== A0A287HGF8 (Uncharacterized protein) in Hordeum vulgare ==

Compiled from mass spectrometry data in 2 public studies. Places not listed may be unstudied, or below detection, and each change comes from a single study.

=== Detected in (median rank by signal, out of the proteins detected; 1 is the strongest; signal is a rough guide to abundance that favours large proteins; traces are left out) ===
  root  #100 of 1900 (1 study)
  shoot  #220 of 1800 (1 study)
  root tip  #1700 of 3900 (1 study)

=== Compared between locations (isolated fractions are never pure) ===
  Hordeum vulgare; shoot vs root, untreated: 1.7× lower (n=3)